Oxygen-independent coproporphyrinogen III oxidase (hemN) in Helicobacter pylori

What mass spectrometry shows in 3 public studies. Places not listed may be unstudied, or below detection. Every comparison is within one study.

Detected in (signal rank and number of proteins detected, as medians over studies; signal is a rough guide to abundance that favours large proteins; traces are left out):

- cultured cells  #370 of 1100 (3 studies, 290 to 500)

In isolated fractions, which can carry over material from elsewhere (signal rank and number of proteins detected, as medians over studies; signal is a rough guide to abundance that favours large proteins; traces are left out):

- cultured cells, shaving supernatant  #190 of 800 (1 study)

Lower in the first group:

- shaving supernatant of live Helicobacter pylori strain J99 cells; trypsin shaving vs no trypsin, 30 min, PFA-fixed cells: 1.5-fold (n=4)